accA (Acetyl-coenzyme A carboxylase carboxyl transferase subunit alpha) in Cupriavidus metallidurans

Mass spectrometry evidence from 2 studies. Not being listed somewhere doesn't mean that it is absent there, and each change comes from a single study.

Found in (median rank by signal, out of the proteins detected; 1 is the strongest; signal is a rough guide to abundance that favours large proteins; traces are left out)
- cultured cells	rank 520 of 1900 (2 studies, 370 to 670)

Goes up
- copper ions (2 days) vs untreated — Cupriavidus metallidurans CH34 cells in mineral water — 2.7× (n=3)
- copper ions (3 days) vs untreated — Cupriavidus metallidurans CH34 cells in mineral water — 3.1× (n=3)
- copper ions (4 days) vs untreated — Cupriavidus metallidurans CH34 cells in mineral water — 3.5× (n=3)